## Cricetulus griseus Pdpr (Pyruvate dehydrogenase phosphatase regulatory subunit)

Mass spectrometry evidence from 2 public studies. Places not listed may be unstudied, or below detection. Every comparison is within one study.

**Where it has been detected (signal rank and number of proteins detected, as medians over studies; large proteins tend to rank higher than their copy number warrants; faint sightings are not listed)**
* CHO-K1GS cells | no. 3200 of 4700 (1 study)
* CHO-K1 cells | no. 3800 of 5500 (1 study)

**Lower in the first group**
* stationary phase (168 h) vs exponential growth phase (96 h) — non-antibody-producing CHO-K1GS cells grown in shake-flask culture — 1.5-fold (n=4)